# Protein composition of whole adult mouse liver by shotgun proteomics (rows 1–345 of 691)

The whole liver of an adult male C57BL/6 mouse was homogenized in a detergent buffer. The extracted proteins were digested with trypsin and lysyl endopeptidase, and a small amount of the digest was analyzed by nanoLC-MS/MS on an Orbitrap instrument. The run was recorded to train and test machine-learning methods that separate true peptide peaks from noise, so it is a quick survey rather than a deep proteome.

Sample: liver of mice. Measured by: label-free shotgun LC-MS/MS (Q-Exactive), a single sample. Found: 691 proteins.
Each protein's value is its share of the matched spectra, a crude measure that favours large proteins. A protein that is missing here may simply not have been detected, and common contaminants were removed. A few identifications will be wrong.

| Gene name | Accession | Protein name | Abundance (ppm) |
| --- | --- | --- | --- |
| Cps1 | Q8C196 | Carbamoyl-phosphate synthase [ammonia], mitochondrial | 19000 |
| Alb | P07724 | Albumin | 7700 |
| Fasn | P19096 | Fatty acid synthase | 7100 |
| Aldh1l1 | Q8R0Y6 | Cytosolic 10-formyltetrahydrofolate dehydrogenase | 6500 |
| Atp5f1a | Q03265 | ATP synthase F(1) complex subunit alpha, mitochondrial | 5900 |
| Selenbp2 | Q63836 | Selenium-binding protein 2 | 5900 |
| Sardh | Q99LB7 | Sarcosine dehydrogenase, mitochondrial | 5600 |
| Acsl1 | P41216 | Long-chain-fatty-acid--CoA ligase 1 | 5400 |
| Cat | P24270 | Catalase | 5300 |
| Hbb-bs | A8DUK4 | Beta-globin | 5100 |
| Ahcy | P50247 | Adenosylhomocysteinase | 5000 |
| Bhmt | O35490 | Betaine--homocysteine S-methyltransferase 1 | 4800 |
| Pc | Q05920 | Pyruvate carboxylase, mitochondrial | 4600 |
| Hspa5 | P20029 | Endoplasmic reticulum chaperone BiP | 4600 |
| Glud1 | P26443 | Glutamate dehydrogenase 1, mitochondrial | 4600 |
| P4hb | P09103 | Protein disulfide-isomerase | 4500 |
| Hba-a1 | Q91VB8 | Alpha globin 1 | 4300 |
| Aldh1a1 | P24549 | Aldehyde dehydrogenase 1A1 | 4300 |
| Aldob | Q91Y97 | Fructose-bisphosphate aldolase B | 4300 |
| Pygl | Q9ET01 | Glycogen phosphorylase, liver form | 4200 |
| Hspd1 | P63038 | 60 kDa heat shock protein, mitochondrial | 4200 |
| Ass1 | P16460 | Argininosuccinate synthase | 4200 |
| Ehhadh | Q9DBM2 | Peroxisomal bifunctional enzyme | 4000 |
| Hspa8 | P63017 | Heat shock cognate 71 kDa protein | 4000 |
| Acox1 | Q9R0H0 | Peroxisomal acyl-coenzyme A oxidase 1 | 4000 |
| Tf | Q921I1 | Serotransferrin | 3900 |
| Scp2 | P32020 | Sterol carrier protein 2 | 3900 |
| Gstm1 | P10649 | Glutathione S-transferase Mu 1 | 3900 |
| Hsp90ab1 | P11499 | Heat shock protein HSP 90-beta | 3900 |
| Acaa2 | Q8BWT1 | 3-ketoacyl-CoA thiolase, mitochondrial | 3700 |
| Ca3 | P16015 | Carbonic anhydrase 3 | 3700 |
| Eef1a1 | P10126 | Elongation factor 1-alpha 1 | 3700 |
| Dmgdh | Q9DBT9 | Dimethylglycine dehydrogenase, mitochondrial | 3700 |
| Eef2 | P58252 | Elongation factor 2 | 3700 |
| Hadha | Q8BMS1 | Trifunctional enzyme subunit alpha, mitochondrial | 3600 |
| Aco2 | Q99KI0 | Aconitate hydratase, mitochondrial | 3400 |
| Atp5f1b | P56480 | ATP synthase F(1) complex catalytic subunit beta, mitochondrial | 3400 |
| Vcp | Q01853 | Transitional endoplasmic reticulum ATPase | 3400 |
| Cltc | Q68FD5 | Clathrin heavy chain 1 | 3400 |
| Hspa9 | P38647 | Stress-70 protein, mitochondrial | 3400 |
| Pdia3 | P27773 | Protein disulfide-isomerase A3 | 3300 |
| Fbp1 | Q9QXD6 | Fructose-1,6-bisphosphatase 1 | 3300 |
| Uroc1 | Q8VC12 | Urocanate hydratase | 3300 |
| Sord | Q64442 | Sorbitol dehydrogenase | 3300 |
| Hpd | P49429 | 4-hydroxyphenylpyruvate dioxygenase | 3300 |
| Cyp2c29 | Q64458 | Cytochrome P450 2C29 | 3300 |
| Idh1 | O88844 | Isocitrate dehydrogenase [NADP] cytoplasmic | 3300 |
| Lap3 | Q9CPY7 | Cytosol aminopeptidase | 3100 |
| Asl | Q91YI0 | Argininosuccinate lyase | 3100 |
| C3 | P01027 | Complement C3 | 3100 |
| Ces1f | Q91WU0 | Carboxylesterase 1F | 3100 |
| Fmo5 | P97872 | Flavin-containing monooxygenase 5 | 3100 |
| Cyp2a12 | P56593 | Cytochrome P450 2A12 | 3100 |
| Ephx1 | Q9D379 | Epoxide hydrolase 1 | 2900 |
| Cyp2f2 | P33267 | Cytochrome P450 2F2 | 2900 |
| Aco1 | P28271 | Cytoplasmic aconitate hydratase | 2900 |
| Cyp2d26 | Q8CIM7 | Cytochrome P450 2D26 | 2900 |
| Ephx2 | P34914 | Bifunctional epoxide hydrolase 2 | 2900 |
| Agl | F8VPN4 | Glycogen debranching enzyme | 2900 |
| Mttp | O08601 | Microsomal triglyceride transfer protein large subunit | 2900 |
| Sdha | Q8K2B3 | Succinate dehydrogenase [ubiquinone] flavoprotein subunit, mitochondrial | 2900 |
| Pzp | Q61838 | Pregnancy zone protein | 2900 |
| Otc | P11725 | Ornithine transcarbamylase, mitochondrial | 2900 |
| Actg1 | P63260 | Actin, cytoplasmic 2 | 2800 |
| Glyat | Q91XE0 | Glycine N-acyltransferase | 2800 |
| Gstp1 | P19157 | Glutathione S-transferase P 1 | 2800 |
| Ftcd | Q91XD4 | Formimidoyltransferase-cyclodeaminase | 2800 |
| Acsm1 | Q91VA0 | Acyl-coenzyme A synthetase ACSM1, mitochondrial | 2800 |
| Aldh2 | P47738 | Aldehyde dehydrogenase, mitochondrial | 2800 |
| Mug1 | P28665 | Murinoglobulin-1 | 2800 |
| Mat1a | Q91X83 | S-adenosylmethionine synthase isoform type-1 | 2600 |
| Hsd17b4 | P51660 | Peroxisomal multifunctional enzyme type 2 | 2600 |
| Hsp90b1 | P08113 | Endoplasmin | 2600 |
| Uox | P25688 | Uricase | 2600 |
| Adh1 | P00329 | Alcohol dehydrogenase 1 | 2600 |
| Tkfc | Q8VC30 | Triokinase/FMN cyclase | 2600 |
| Mdh2 | P08249 | Malate dehydrogenase, mitochondrial | 2600 |
| Etfa | Q99LC5 | Electron transfer flavoprotein subunit alpha, mitochondrial | 2600 |
| Arg1 | Q61176 | Arginase-1 | 2600 |
| Pah | P16331 | Phenylalanine-4-hydroxylase | 2600 |
| Mthfd1 | Q922D8 | C-1-tetrahydrofolate synthase, cytoplasmic | 2600 |
| Pgk1 | P09411 | Phosphoglycerate kinase 1 | 2500 |
| Fabp1 | P12710 | Fatty acid-binding protein, liver | 2500 |
| Gstz1 | Q9WVL0 | Maleylacetoacetate isomerase | 2500 |
| Adk | P55264 | Adenosine kinase | 2500 |
| Rdh7 | O88451 | Retinol dehydrogenase 7 | 2500 |
| Etfb | Q9DCW4 | Electron transfer flavoprotein subunit beta | 2500 |
| Acsf2 | Q8VCW8 | Medium-chain acyl-CoA ligase ACSF2, mitochondrial | 2500 |
| Aldh4a1 | Q8CHT0 | Delta-1-pyrroline-5-carboxylate dehydrogenase, mitochondrial | 2500 |
| Cyp27a1 | Q9DBG1 | Sterol 26-hydroxylase, mitochondrial | 2500 |
| Pdia4 | P08003 | Protein disulfide-isomerase A4 | 2500 |
| Slc27a2 | O35488 | Long-chain fatty acid transport protein 2 | 2500 |
| Ugt2b1 | Q8R084 | UDP-glucuronosyltransferase | 2300 |
| Prdx1 | P35700 | Peroxiredoxin-1 | 2300 |
| Anxa6 | P14824 | Annexin A6 | 2300 |
| Acox2 | Q9QXD1 | Peroxisomal acyl-coenzyme A oxidase 2 | 2300 |
| Acat1 | Q8QZT1 | Acetyl-CoA acetyltransferase, mitochondrial | 2300 |
| Aass | Q99K67 | Alpha-aminoadipic semialdehyde synthase, mitochondrial | 2300 |
| Ces2a | Q8QZR3 | Pyrethroid hydrolase Ces2a | 2300 |
| Ugt1a1 | Q63886 | UDP-glucuronosyltransferase 1A1 | 2300 |
| Gapdh | P16858 | Glyceraldehyde-3-phosphate dehydrogenase | 2300 |
| Ces1d | Q8VCT4 | Carboxylesterase 1D | 2300 |
| Hdlbp | Q8VDJ3 | Vigilin | 2300 |
| Snd1 | Q78PY7 | Staphylococcal nuclease domain-containing protein 1 | 2300 |
| Aldh7a1 | Q9DBF1 | Alpha-aminoadipic semialdehyde dehydrogenase | 2300 |
| Krt18 | P05784 | Keratin, type I cytoskeletal 18 | 2300 |
| Acadl | P51174 | Long-chain specific acyl-CoA dehydrogenase, mitochondrial | 2300 |
| Abat | P61922 | 4-aminobutyrate aminotransferase, mitochondrial | 2200 |
| Gsta3 | P30115 | Glutathione S-transferase A3 | 2200 |
| Krt8 | P11679 | Keratin, type II cytoskeletal 8 | 2200 |
| Rgn | Q64374 | Regucalcin | 2200 |
| Cth | Q8VCN5 | Cystathionine gamma-lyase | 2200 |
| Por | P37040 | NADPH--cytochrome P450 reductase | 2200 |
| Maob | Q8BW75 | Amine oxidase [flavin-containing] B | 2200 |
| Cyp1a2 | P00186 | Cytochrome P450 1A2 | 2200 |
| Tufm | Q8BFR5 | Elongation factor Tu, mitochondrial | 2200 |
| Mccc2 | Q3ULD5 | Methylcrotonoyl-CoA carboxylase beta chain, mitochondrial | 2000 |
| Sucla2 | Q9Z2I9 | Succinate--CoA ligase [ADP-forming] subunit beta, mitochondrial | 2000 |
| Gm4952 | Q5FW57 | Glycine N-acyltransferase-like protein | 2000 |
| Tubb4b | P68372 | Tubulin beta-4B chain | 2000 |
| Eno1 | P17182 | Alpha-enolase | 2000 |
| Cyp3a11 | Q64459 | Cytochrome P450 3A11 | 2000 |
| Acly | Q91V92 | ATP-citrate synthase | 2000 |
| Got2 | P05202 | Aspartate aminotransferase, mitochondrial | 2000 |
| Hmgcs2 | P54869 | Hydroxymethylglutaryl-CoA synthase, mitochondrial | 2000 |
| Etfdh | Q921G7 | Electron transfer flavoprotein-ubiquinone oxidoreductase, mitochondrial | 2000 |
| Slc27a5 | Q4LDG0 | Long-chain fatty acid transport protein 5 | 2000 |
| Agxt2 | Q3UEG6 | Alanine--glyoxylate aminotransferase 2, mitochondrial | 2000 |
| Akr1c6 | P70694 | Estradiol 17 beta-dehydrogenase 5 | 2000 |
| Nme2 | Q01768 | Nucleoside diphosphate kinase B | 2000 |
| Csad | Q9DBE0 | Cysteine sulfinic acid decarboxylase | 2000 |
| Uba1 | Q02053 | Ubiquitin-like modifier-activating enzyme 1 | 1900 |
| Idh2 | P54071 | Isocitrate dehydrogenase [NADP], mitochondrial | 1900 |
| Ugdh | O70475 | UDP-glucose 6-dehydrogenase | 1900 |
| Ldha | P06151 | L-lactate dehydrogenase A chain | 1900 |
| Rps4x | P62702 | Small ribosomal subunit protein eS4 | 1900 |
| Aldh9a1 | Q9JLJ2 | 4-trimethylaminobutyraldehyde dehydrogenase | 1900 |
| Cyb5r3 | Q9DCN2 | NADH-cytochrome b5 reductase 3 | 1900 |
| Hagh | Q99KB8 | Hydroxyacylglutathione hydrolase, mitochondrial | 1900 |
| Ugt2b5 | Q3UWB9 | glucuronosyltransferase | 1900 |
| Hnrnpa2b1 | O88569 | Heterogeneous nuclear ribonucleoproteins A2/B1 | 1900 |
| Aldh6a1 | Q9EQ20 | Methylmalonate-semialdehyde/malonate-semialdehyde dehydrogenase [acylating], mitochondrial | 1900 |
| Gstk1 | Q9DCM2 | Glutathione S-transferase kappa 1 | 1900 |
| Qdpr | Q8BVI4 | Dihydropteridine reductase | 1900 |
| Acaa1b | Q8VCH0 | 3-ketoacyl-CoA thiolase B, peroxisomal | 1900 |
| Uqcrc2 | Q9DB77 | Cytochrome b-c1 complex subunit 2, mitochondrial | 1900 |
| Ppa1 | Q9D819 | Inorganic pyrophosphatase | 1900 |
| Gpd1 | P13707 | Glycerol-3-phosphate dehydrogenase [NAD(+)], cytoplasmic | 1900 |
| Hacl1 | Q9QXE0 | 2-hydroxyacyl-CoA lyase 1 | 1900 |
| Fh | P97807 | Fumarate hydratase, mitochondrial | 1900 |
| Myh9 | Q8VDD5 | Myosin-9 | 1900 |
| Shmt2 | Q9CZN7 | Serine hydroxymethyltransferase, mitochondrial | 1900 |
| Tkt | P40142 | Transketolase | 1900 |
| Hgd | O09173 | Homogentisate 1,2-dioxygenase | 1900 |
| Acads | Q07417 | Short-chain specific acyl-CoA dehydrogenase, mitochondrial | 1900 |
| Rrbp1 | Q99PL5 | Ribosome-binding protein 1 | 1900 |
| Acadvl | P50544 | Very long-chain specific acyl-CoA dehydrogenase, mitochondrial | 1900 |
| Aifm1 | Q9Z0X1 | Apoptosis-inducing factor 1, mitochondrial | 1900 |
| Aox3 | G3X982 | Aldehyde oxidase 3 | 1900 |
| Apoa1 | Q00623 | Apolipoprotein A-I | 1700 |
| Eci1 | P42125 | Enoyl-CoA delta isomerase 1, mitochondrial | 1700 |
| Gstm3 | P19639 | Glutathione S-transferase Mu 3 | 1700 |
| Cbr1 | P48758 | Carbonyl reductase [NADPH] 1 | 1700 |
| Ces3b | Q8VCU1 | Carboxylesterase 3B | 1700 |
| Slc25a13 | Q9QXX4 | Electrogenic aspartate/glutamate antiporter SLC25A13, mitochondrial | 1700 |
| Ak2 | Q9WTP6 | Adenylate kinase 2, mitochondrial | 1700 |
| Dhrs4 | Q99LB2 | Dehydrogenase/reductase SDR family member 4 | 1700 |
| Haao | Q78JT3 | 3-hydroxyanthranilate 3,4-dioxygenase | 1700 |
| Nnt | Q61941 | NAD(P) transhydrogenase, mitochondrial | 1700 |
| Cyp2e1 | Q05421 | Cytochrome P450 2E1 | 1700 |
| Hnrnpk | P61979 | Heterogeneous nuclear ribonucleoprotein K | 1700 |
| Gulo | P58710 | L-gulonolactone oxidase | 1700 |
| Tst | P52196 | Thiosulfate sulfurtransferase | 1700 |
| Gcdh | Q60759 | Glutaryl-CoA dehydrogenase, mitochondrial | 1700 |
| Pbld2 | Q9CXN7 | Phenazine biosynthesis-like domain-containing protein 2 | 1700 |
| Eif4a1 | P60843 | Eukaryotic initiation factor 4A-I | 1700 |
| Ganab | Q8BHN3 | Neutral alpha-glucosidase AB | 1700 |
| Grhpr | Q91Z53 | Glyoxylate reductase/hydroxypyruvate reductase | 1700 |
| Inmt | P40936 | Indolethylamine N-methyltransferase | 1700 |
| Ugt2a3 | Q8BWQ1 | UDP-glucuronosyltransferase 2A3 | 1700 |
| Akr1c14 | Q91WT7 | 3-alpha-hydroxysteroid dehydrogenase type 1 | 1700 |
| Hsp90aa1 | P07901 | Heat shock protein HSP 90-alpha | 1700 |
| Calr | P14211 | Calreticulin | 1700 |
| Rpn1 | Q91YQ5 | Dolichyl-diphosphooligosaccharide--protein glycosyltransferase subunit 1 | 1700 |
| Akr1a1 | Q9JII6 | Aldo-keto reductase family 1 member A1 | 1700 |
| Mtarc2 | Q922Q1 | Mitochondrial amidoxime reducing component 2 | 1700 |
| Rps3 | P62908 | Small ribosomal subunit protein uS3 | 1700 |
| Serpina3k | P07759 | Serine protease inhibitor A3K | 1700 |
| Comt | O88587 | Catechol O-methyltransferase | 1500 |
| Cyp2d9 | P11714 | Cytochrome P450 2D9 | 1500 |
| Mdh1 | P14152 | Malate dehydrogenase, cytoplasmic | 1500 |
| Hsd17b10 | O08756 | 3-hydroxyacyl-CoA dehydrogenase type-2 | 1500 |
| Glul | P15105 | Glutamine synthetase | 1500 |
| Rpl6 | P47911 | Large ribosomal subunit protein eL6 | 1500 |
| Hal | P35492 | Histidine ammonia-lyase | 1500 |
| Aldh3a2 | P47740 | Aldehyde dehydrogenase family 3 member A2 | 1500 |
| Suclg1 | Q9WUM5 | Succinate--CoA ligase [ADP/GDP-forming] subunit alpha, mitochondrial | 1500 |
| Amdhd1 | Q9DBA8 | Probable imidazolonepropionase | 1500 |
| Rpl15 | Q9CZM2 | Large ribosomal subunit protein eL15 | 1500 |
| Ugp2 | Q91ZJ5 | UTP--glucose-1-phosphate uridylyltransferase | 1500 |
| Pnp | P23492 | Purine nucleoside phosphorylase | 1500 |
| Cs | Q9CZU6 | Citrate synthase, mitochondrial | 1500 |
| Oat | P29758 | Ornithine aminotransferase, mitochondrial | 1500 |
| Tuba1b | P05213 | Tubulin alpha-1B chain | 1500 |
| Eef1g | Q9D8N0 | Elongation factor 1-gamma | 1500 |
| Got1 | P05201 | Aspartate aminotransferase, cytoplasmic | 1500 |
| Prdx6 | O08709 | Peroxiredoxin-6 | 1500 |
| Sod1 | P08228 | Superoxide dismutase [Cu-Zn] | 1500 |
| Actn4 | P57780 | Alpha-actinin-4 | 1500 |
| Iqgap2 | Q3UQ44 | Ras GTPase-activating-like protein IQGAP2 | 1500 |
| Ogdh | Q60597 | 2-oxoglutarate dehydrogenase complex component E1 | 1500 |
| Sec14l2 | Q99J08 | SEC14-like protein 2 | 1500 |
| Ndufs1 | Q91VD9 | NADH-ubiquinone oxidoreductase 75 kDa subunit, mitochondrial | 1500 |
| Akr1d1 | Q8VCX1 | Aldo-keto reductase family 1 member D1 | 1500 |
| Akr1c13 | Q8VC28 | Aldo-keto reductase family 1 member C13 | 1500 |
| Aldh8a1 | Q8BH00 | 2-aminomuconic semialdehyde dehydrogenase | 1500 |
| Rplp0 | P14869 | Large ribosomal subunit protein uL10 | 1500 |
| Ugt2b36 | Q3UEP4 | UDP-glucuronosyltransferase | 1400 |
| Hsd11b1 | P50172 | 11-beta-hydroxysteroid dehydrogenase 1 | 1400 |
| Atp5pd | Q9DCX2 | ATP synthase peripheral stalk subunit d, mitochondrial | 1400 |
| Cyp2c50 | Q91X77 | Cytochrome P450 2C50 | 1400 |
| Rpl7a | P12970 | Large ribosomal subunit protein eL8 | 1400 |
| Rps2 | P25444 | Small ribosomal subunit protein uS5 | 1400 |
| Keg1 | Q9DCY0 | Glycine N-acyltransferase-like protein Keg1 | 1400 |
| Abcd3 | P55096 | ATP-binding cassette sub-family D member 3 | 1400 |
| Gstt1 | Q64471 | Glutathione S-transferase theta-1 | 1400 |
| Sult2a8 | Q8BGL3 | Sulfotransferase 2A8 | 1400 |
| Atp5po | Q9DB20 | ATP synthase peripheral stalk subunit OSCP, mitochondrial | 1400 |
| Rps8 | P62242 | Small ribosomal subunit protein eS8 | 1400 |
| Pgam1 | Q9DBJ1 | Phosphoglycerate mutase 1 | 1400 |
| Gnmt | Q9QXF8 | Glycine N-methyltransferase | 1400 |
| Cct8 | P42932 | T-complex protein 1 subunit theta | 1400 |
| Pgm1 | Q9D0F9 | Phosphoglucomutase-1 | 1400 |
| Abhd14b | Q8VCR7 | Putative protein-lysine deacylase ABHD14B | 1400 |
| Serpina1e | Q00898 | Alpha-1-antitrypsin 1-5 | 1400 |
| Chdh | Q8BJ64 | Choline dehydrogenase, mitochondrial | 1400 |
| Rdx | P26043 | Radixin | 1400 |
| Phb1 | P67778 | Prohibitin 1 | 1400 |
| Bphl | Q8R164 | Serine hydrolase BPHL | 1400 |
| Atp1a1 | Q8VDN2 | Sodium/potassium-transporting ATPase subunit alpha-1 | 1400 |
| Rpn2 | Q9DBG6 | Dolichyl-diphosphooligosaccharide--protein glycosyltransferase subunit 2 | 1400 |
| Cyp2c40 | P56657 | Cytochrome P450 2C40 | 1400 |
| Mup11 | P04938 | Major urinary protein 11 | 1400 |
| Adh5 | P28474 | Alcohol dehydrogenase class-3 | 1400 |
| Hsd17b2 | P51658 | Estradiol 17-beta-dehydrogenase 2 | 1400 |
| Slc25a5 | P51881 | ADP/ATP translocase 2 | 1400 |
| Acadm | P45952 | Medium-chain specific acyl-CoA dehydrogenase, mitochondrial | 1400 |
| Stip1 | Q60864 | Stress-induced-phosphoprotein 1 | 1400 |
| Aadac | Q99PG0 | Arylacetamide deacetylase | 1400 |
| Hadhb | Q99JY0 | Trifunctional enzyme subunit beta, mitochondrial | 1400 |
| Fgg | Q8VCM7 | Fibrinogen gamma chain | 1400 |
| Cct6a | P80317 | T-complex protein 1 subunit zeta | 1200 |
| Tpi1 | P17751 | Triosephosphate isomerase | 1200 |
| Hmgcl | P38060 | Hydroxymethylglutaryl-CoA lyase, mitochondrial | 1200 |
| Atp5pb | Q9CQQ7 | ATP synthase peripheral stalk subunit b, mitochondrial | 1200 |
| Decr1 | Q9CQ62 | 2,4-dienoyl-CoA reductase [(3E)-enoyl-CoA-producing], mitochondrial | 1200 |
| Rpl5 | P47962 | Large ribosomal subunit protein uL18 | 1200 |
| Rps12 | P63323 | Small ribosomal subunit protein eS12 | 1200 |
| Ppp2r1a | Q76MZ3 | Serine/threonine-protein phosphatase 2A 65 kDa regulatory subunit A alpha isoform | 1200 |
| Pcca | Q91ZA3 | Propionyl-CoA carboxylase alpha chain, mitochondrial | 1200 |
| Gys2 | Q8VCB3 | Glycogen [starch] synthase, liver | 1200 |
| Atp5f1c | Q91VR2 | ATP synthase F(1) complex subunit gamma, mitochondrial | 1200 |
| Echs1 | Q8BH95 | Enoyl-CoA hydratase, mitochondrial | 1200 |
| Acat2 | Q8CAY6 | Acetyl-CoA acetyltransferase, cytosolic | 1200 |
| Cmbl | Q8R1G2 | Carboxymethylenebutenolidase homolog | 1200 |
| Gpi | P06745 | Glucose-6-phosphate isomerase | 1200 |
| Prdx5 | P99029 | Peroxiredoxin-5, mitochondrial | 1200 |
| Aldh1b1 | Q9CZS1 | Aldehyde dehydrogenase X, mitochondrial | 1200 |
| Suclg2 | Q9Z2I8 | Succinate--CoA ligase [GDP-forming] subunit beta, mitochondrial | 1200 |
| Nipsnap1 | O55125 | Protein NipSnap homolog 1 | 1200 |
| Apoe | P08226 | Apolipoprotein E | 1200 |
| Rpl3 | P27659 | Large ribosomal subunit protein uL3 | 1200 |
| Spr | Q64105 | Sepiapterin reductase | 1200 |
| Kyat3 | Q71RI9 | Kynurenine--oxoglutarate transaminase 3 | 1200 |
| Sds | Q8VBT2 | L-serine dehydratase/L-threonine deaminase | 1200 |
| Cyp2c70 | Q91W64 | Cytochrome P450 2C70 | 1200 |
| Ivd | Q9JHI5 | Isovaleryl-CoA dehydrogenase, mitochondrial | 1200 |
| H2bc4 | Q6ZWY9 | Histone H2B type 1-C/E/G | 1200 |
| Pklr | P53657 | Pyruvate kinase PKLR | 1200 |
| Gpt | Q8QZR5 | Alanine aminotransferase 1 | 1200 |
| Gsto1 | O09131 | Glutathione S-transferase omega-1 | 1200 |
| Cyp2d22 | Q91W87 | Cytochrome P450 | 1200 |
| Mmut | P16332 | Methylmalonyl-CoA mutase, mitochondrial | 1200 |
| Cpt2 | P52825 | Carnitine O-palmitoyltransferase 2, mitochondrial | 1200 |
| Ywhae | P62259 | 14-3-3 protein epsilon | 1200 |
| Kynu | Q9CXF0 | Kynureninase | 1200 |
| Dlst | Q9D2G2 | Dihydrolipoyllysine-residue succinyltransferase component of 2-oxoglutarate dehydrogenase complex, mitochondrial | 1200 |
| Pck1 | Q9Z2V4 | Phosphoenolpyruvate carboxykinase, cytosolic [GTP] | 1200 |
| Uqcrc1 | Q9CZ13 | Cytochrome b-c1 complex subunit 1, mitochondrial | 1200 |
| Dpys | Q9EQF5 | Dihydropyrimidinase | 1100 |
| Hyou1 | Q9JKR6 | Hypoxia up-regulated protein 1 | 1100 |
| Stard10 | Q9JMD3 | START domain-containing protein 10 | 1100 |
| Gldc | Q91W43 | Glycine dehydrogenase (decarboxylating), mitochondrial | 1100 |
| Q91V76 | Q91V76 | Ester hydrolase C11orf54 homolog | 1100 |
| Suox | Q8R086 | Sulfite oxidase, mitochondrial | 1100 |
| Lrpprc | Q6PB66 | Leucine-rich PPR motif-containing protein, mitochondrial | 1100 |
| Gdi2 | Q61598 | Rab GDP dissociation inhibitor beta | 1100 |
| Psap | Q61207 | Prosaposin | 1100 |
| Nudt7 | Q99P30 | Peroxisomal coenzyme A diphosphatase NUDT7 | 1100 |
| Tpt1 | P63028 | Translationally-controlled tumor protein | 1100 |
| Pdia6 | Q922R8 | Protein disulfide-isomerase A6 | 1100 |
| Calu | O35887 | Calumenin | 1100 |
| Ethe1 | Q9DCM0 | Persulfide dioxygenase ETHE1, mitochondrial | 1100 |
| Sdhb | Q9CQA3 | Succinate dehydrogenase [ubiquinone] iron-sulfur subunit, mitochondrial | 1100 |
| Dld | O08749 | Dihydrolipoyl dehydrogenase, mitochondrial | 1100 |
| Rps3a | P97351 | Small ribosomal subunit protein eS1 | 1100 |
| Hadh | Q61425 | Hydroxyacyl-coenzyme A dehydrogenase, mitochondrial | 1100 |
| Gk | Q64516 | Glycerol kinase | 1100 |
| Hspa4 | Q61316 | Heat shock 70 kDa protein 4 | 1100 |
| Cyc1 | Q9D0M3 | Cytochrome c1, heme protein, mitochondrial | 1100 |
| Cyp7b1 | Q60991 | Cytochrome P450 7B1 | 1100 |
| Me1 | P06801 | NADP-dependent malic enzyme | 1100 |
| Shmt1 | P50431 | Serine hydroxymethyltransferase, cytosolic | 1100 |
| Agxt | O35423 | Alanine--glyoxylate aminotransferase | 1100 |
| Tgm2 | P21981 | Protein-glutamine gamma-glutamyltransferase 2 | 1100 |
| Immt | Q8CAQ8 | MICOS complex subunit Mic60 | 1100 |
| Sec14l4 | Q8R0F9 | SEC14-like protein 4 | 1100 |
| Cbs | Q91WT9 | Cystathionine beta-synthase | 1100 |
| Dhrs1 | Q99L04 | Dehydrogenase/reductase SDR family member 1 | 1100 |
| Dars1 | Q922B2 | Aspartate--tRNA ligase, cytoplasmic | 1100 |
| Pipox | Q9D826 | Peroxisomal sarcosine oxidase | 1100 |
| Gatd3 | Q9D172 | Glutamine amidotransferase-like class 1 domain-containing protein 3, mitochondrial | 1100 |
| Cyp2d10 | P24456 | Cytochrome P450 2D10 | 1100 |
| Gls2 | Q571F8 | Glutaminase liver isoform, mitochondrial | 1100 |
| Psme1 | P97371 | Proteasome activator complex subunit 1 | 1100 |
| Cct4 | P80315 | T-complex protein 1 subunit delta | 1100 |
| Cct7 | P80313 | T-complex protein 1 subunit eta | 1100 |
| Rpl10a | P53026 | Large ribosomal subunit protein uL1 | 1100 |
| Cap1 | P40124 | Adenylyl cyclase-associated protein 1 | 1100 |
| Acsl5 | Q8JZR0 | Long-chain-fatty-acid--CoA ligase 5 | 1100 |
| Ces1 | Q8VCC2 | Liver carboxylesterase 1 | 1100 |
| Vdac1 | Q60932 | Non-selective voltage-gated ion channel VDAC1 | 1100 |
| Slc25a1 | Q8JZU2 | Tricarboxylate transport protein, mitochondrial | 930 |
| Oplah | Q8K010 | 5-oxoprolinase | 930 |
| Decr2 | Q9WV68 | Peroxisomal 2,4-dienoyl-CoA reductase [(3E)-enoyl-CoA-producing] | 930 |
| Ak3 | Q9WTP7 | GTP:AMP phosphotransferase AK3, mitochondrial | 930 |
| Slco1a1 | Q9QXZ6 | Solute carrier organic anion transporter family member 1A1 | 930 |
| Hint2 | Q9D0S9 | Adenosine 5'-monophosphoramidase HINT2 | 930 |
| Hnrnpm | Q9D0E1 | Heterogeneous nuclear ribonucleoprotein M | 930 |
| Park7 | Q99LX0 | Parkinson disease protein 7 homolog | 930 |
| Hibadh | Q99L13 | 3-hydroxyisobutyrate dehydrogenase, mitochondrial | 930 |
| Ttpa | Q8BWP5 | Alpha-tocopherol transfer protein | 930 |
| Copa | Q8CIE6 | Coatomer subunit alpha | 930 |
| Qprt | Q91X91 | Nicotinate-nucleotide pyrophosphorylase [carboxylating] | 930 |
| Lrrc59 | Q922Q8 | Leucine-rich repeat-containing protein 59 | 930 |

Carbamoyl-phosphate synthase 1, the first enzyme of the urea cycle, leads the list, with argininosuccinate synthase and lyase also high. The methyl-group and one-carbon pathway is prominent, with betaine–homocysteine methyltransferase, adenosylhomocysteinase, and sarcosine and dimethylglycine dehydrogenases all near the top. Albumin, transferrin and complement C3 are made by hepatocytes, but the hemoglobin chains come from blood left in the organ.